Title: Afamin (AFM) in Equus caballus

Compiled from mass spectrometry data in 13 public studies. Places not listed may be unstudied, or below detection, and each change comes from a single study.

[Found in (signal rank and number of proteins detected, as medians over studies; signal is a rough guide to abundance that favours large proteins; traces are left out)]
synovial fluid | #52 of 420 (2 studies, 34 to 71)
peritoneal fluid | #52 of 100 (1 study)
blood plasma | #70 of 110 (2 studies, 50 to 89)
common digital extensor tendon | #420 of 3800 (1 study)
deep digital flexor tendon | #510 of 3900 (1 study)
right atrium | #520 of 3900 (2 studies, 500 to 530)
superficial digital flexor tendon | #560 of 4600 (1 study)
left atrium | #490 of 3100 (3 studies, 460 to 530)
right ventricle | #650 of 4600 (1 study)
dental pulp | #310 of 880 (1 study)
left ventricle | #800 of 3600 (2 studies, 780 to 820)
articular cartilage | #940 of 3000 (1 study)
endometrium | #980 of 2000 (1 study)

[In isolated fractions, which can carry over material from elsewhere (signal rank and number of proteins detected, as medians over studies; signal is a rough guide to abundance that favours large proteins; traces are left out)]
blood plasma, depleted of abundant proteins | #74 of 930 (1 study)
synovial fluid, depleted of abundant proteins | #64 of 280 (1 study)